RNA helicase (PF3D7_1445900) in Plasmodium falciparum [Q8IL13]

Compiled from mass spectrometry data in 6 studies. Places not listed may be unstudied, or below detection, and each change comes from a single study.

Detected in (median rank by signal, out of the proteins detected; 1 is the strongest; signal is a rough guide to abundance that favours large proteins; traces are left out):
- gametocytes: #210 of 4300 (1 study)
- asexual blood stage (Plasmodium falciparum with Homo sapiens): #310 of 5900 (1 study)
- cultured cells: #300 of 3500 (3 studies, 260 to 310)
- cultured cells (Plasmodium falciparum with Homo sapiens): #300 of 2500 (1 study)
- stage V gametocytes: #840 of 2300 (1 study)